== Proximity labelling partners of N-terminally miniTurbo-tagged SOX10 in human A375 melanoma cells ==

SOX10 is a transcription factor that drives melanocyte identity and much of melanoma behaviour. Here the biotin ligase miniTurbo was fused to the N-terminus of SOX10 and stably expressed in the human melanoma line A375. After a short pulse of biotin, proteins near the bait were biotinylated, captured on streptavidin and compared with pull-downs from cells expressing miniTurbo fused only to a nuclear localization signal. Proteins that are higher with the SOX10 bait are candidate neighbours or interactors, not necessarily direct binders.

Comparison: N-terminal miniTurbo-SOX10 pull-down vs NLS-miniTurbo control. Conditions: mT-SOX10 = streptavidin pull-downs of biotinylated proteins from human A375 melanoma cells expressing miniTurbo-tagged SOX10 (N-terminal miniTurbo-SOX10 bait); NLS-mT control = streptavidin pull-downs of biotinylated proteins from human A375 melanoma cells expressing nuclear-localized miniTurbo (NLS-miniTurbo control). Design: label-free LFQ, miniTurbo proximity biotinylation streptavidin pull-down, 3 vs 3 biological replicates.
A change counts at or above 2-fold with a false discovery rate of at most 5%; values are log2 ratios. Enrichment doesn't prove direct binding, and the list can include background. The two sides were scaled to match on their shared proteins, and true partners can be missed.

Of 237 proteins tested, 77 were enriched.

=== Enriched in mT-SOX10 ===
gene name	accession	name	log2 ratio	q
ARID1A	O14497	AT-rich interactive domain-containing protein 1A	+7.4	5e-06
SOX10	P56693	Transcription factor SOX-10	+6.4	6e-06
BCOR	Q6W2J9	BCL-6 corepressor	+4.9	3e-05
PRR12	Q9ULL5	Proline-rich protein 12	+4.1	0.0002
SMARCD3	Q6STE5	SWI/SNF-related matrix-associated actin-dependent regulator of chromatin subfamily D member 3	+4.0	2e-05
MED23	Q9ULK4	Mediator of RNA polymerase II transcription subunit 23	+3.8	0.002
JUNB	P17275	Transcription factor JunB	+3.3	5e-06
ZNF281	Q9Y2X9	Zinc finger protein 281	+3.2	9e-05
ZNF609	O15014	Zinc finger protein 609	+3.2	0.0008
NFIX	Q14938	Nuclear factor 1 X-type	+2.9	2e-05
CUX1	P39880	Homeobox protein cut-like 1	+2.8	0.0007
GATAD2B	Q8WXI9	Transcriptional repressor p66-beta	+2.5	0.006
BEND3	Q5T5X7	BEN domain-containing protein 3	+2.4	0.02
FLNA	P21333	Filamin-A	+2.3	0.01
TRIM33	Q9UPN9	E3 ubiquitin-protein ligase TRIM33	+2.0	0.004
SOX5	P35711	Transcription factor SOX-5	+1.9	0.0004
PHF21A	Q96BD5	PHD finger protein 21A	+1.8	0.01
KDM3B	Q7LBC6	Lysine-specific demethylase 3B	+1.7	0.002
HCFC1	P51610	Host cell factor 1	+1.6	0.004
DCLRE1A	Q6PJP8	DNA cross-link repair 1A protein	+1.5	0.02
DIDO1	Q9BTC0	Death-inducer obliterator 1	+1.5	0.007
ZNF217	O75362	Zinc finger protein 217	+1.5	0.02
USP7	Q93009	Ubiquitin carboxyl-terminal hydrolase 7	+1.2	0.02
RPRD2	Q5VT52	Regulation of nuclear pre-mRNA domain-containing protein 2	+1.2	0.005
CHD4	Q14839	Chromodomain-helicase-DNA-binding protein 4	+1.1	0.01
MGA	Q8IWI9	MAX gene-associated protein	+1.1	0.007
PMS1	P54277	PMS1 protein homolog 1	+1.1	0.01

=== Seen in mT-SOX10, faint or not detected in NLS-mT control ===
gene	protein id	protein name	replicates detected
FOSL1	P15407	Fos-related antigen 1	3/3
TCF12	Q99081	Transcription factor 12	3/3
ZNF148	Q9UQR1	Zinc finger protein 148	3/3
JUND	P17535	Transcription factor JunD	3/3
RANBP2	P49792	E3 SUMO-protein ligase RanBP2	3/3
ARID1B	Q8NFD5	AT-rich interactive domain-containing protein 1B	3/3
NCOA3	Q9Y6Q9	Nuclear receptor coactivator 3	3/3
H2BC3/H2BC13/H2BC9/…	P33778	Histone H2B type 1-B	3/3
MEF2D	Q14814	Myocyte-specific enhancer factor 2D	3/3
MAML3	Q96JK9	Mastermind-like protein 3	3/3
SNRPD2	P62316	Small nuclear ribonucleoprotein Sm D2	3/3
BCL9	O00512	B-cell CLL/lymphoma 9 protein	3/3
ZNF207	O43670	BUB3-interacting and GLEBS motif-containing protein ZNF207	3/3
PSME3IP1	Q9GZU8	PSME3-interacting protein	3/3
YAP1	P46937	Transcriptional coactivator YAP1	3/3
NCOR2	Q9Y618	Nuclear receptor corepressor 2	3/3
WWTR1	Q9GZV5	WW domain-containing transcription regulator protein 1	3/3
IRF2BP1	Q8IU81	Interferon regulatory factor 2-binding protein 1	3/3
RPL18	Q07020	Large ribosomal subunit protein eL18	3/3
AHDC1	Q5TGY3	Transcription factor Gibbin	3/3
RGPD3/RGPD4	A6NKT7	RanBP2-like and GRIP domain-containing protein 3	3/3
CREBBP	Q92793	CREB-binding protein	3/3
JMJD1C	Q15652	Probable JmjC domain-containing histone demethylation protein 2C	3/3
BRD4	O60885	Bromodomain-containing protein 4	3/3
KMT2D	O14686	Histone-lysine N-methyltransferase 2D	3/3
BCL9L	Q86UU0	B-cell CLL/lymphoma 9-like protein	3/3
EXO5	Q9H790	Exonuclease V	3/3
SLC4A1AP	Q9BWU0	Kanadaptin	3/3
ZEB2	O60315	Zinc finger E-box-binding homeobox 2	3/3
ARID2	Q68CP9	AT-rich interactive domain-containing protein 2	3/3
LIN54	Q6MZP7	Protein lin-54 homolog	3/3
XPO4	Q9C0E2	Exportin-4	3/3
NCOR1	O75376	Nuclear receptor corepressor 1	3/3
UBR5	O95071	E3 ubiquitin-protein ligase UBR5	3/3
NCOA1	Q15788	Nuclear receptor coactivator 1	3/3
CFL1	P23528	Cofilin-1	3/3
PHF8	Q9UPP1	Histone lysine demethylase PHF8	3/3
NUP214	P35658	Nuclear pore complex protein Nup214	3/3
NCOA2	Q15596	Nuclear receptor coactivator 2	3/3
EBF3	Q9H4W6	Transcription factor COE3	3/3
CCT5	P48643	T-complex protein 1 subunit epsilon	3/3
ANLN	Q9NQW6	Anillin	3/3
QRICH1	Q2TAL8	Transcriptional regulator QRICH1	3/3
NFRKB	Q6P4R8	Nuclear factor related to kappa-B-binding protein	3/3
IRF2BP2	Q7Z5L9	Interferon regulatory factor 2-binding protein 2	3/3
SMARCE1	Q969G3	SWI/SNF-related matrix-associated actin-dependent regulator of chromatin subfamily E member 1	3/3
MYBL2	P10244	Myb-related protein B	3/3
ZFHX4	Q86UP3	Zinc finger homeobox protein 4	3/3
CHD7	Q9P2D1	Chromodomain-helicase-DNA-binding protein 7	3/3
NIPBL	Q6KC79	Nipped-B-like protein	3/3

SOX10 itself is among the strongest signals, as expected for a tagged bait. Many of the enriched proteins are chromatin and transcription regulators: SWI/SNF subunits (ARID1A, ARID1B, SMARCD3), NuRD components (CHD4, GATAD2B), the corepressor BCOR, AP-1 factors (JUNB, JUND, FOSL1) and another SOX family member, SOX5.